# RHTO_00582 (Histone chaperone domain CHZ domain protein) in Rhodotorula toruloides [M7XQG8]

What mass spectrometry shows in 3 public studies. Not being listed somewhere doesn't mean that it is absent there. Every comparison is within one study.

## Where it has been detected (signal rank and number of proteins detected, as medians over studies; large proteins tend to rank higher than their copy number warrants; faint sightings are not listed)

• cultured cells  #530 of 2800 (3 studies, 290 to 1300)

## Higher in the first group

• Rhodotorula toruloides CBS 14 cells grown in batch bioreactor cultures under nitrogen limitation; xylose vs glucose as sole carbon source: 2.2-fold (n=3)
• Rhodotorula toruloides cells grown on xylose in batch bioreactors; 120 h stationary phase vs 48 h exponential phase: 1.9-fold (n=3)
• Rhodotorula toruloides cells grown on xylose in batch bioreactors; 168 h late stationary phase vs 48 h exponential phase: 1.9-fold (n=3)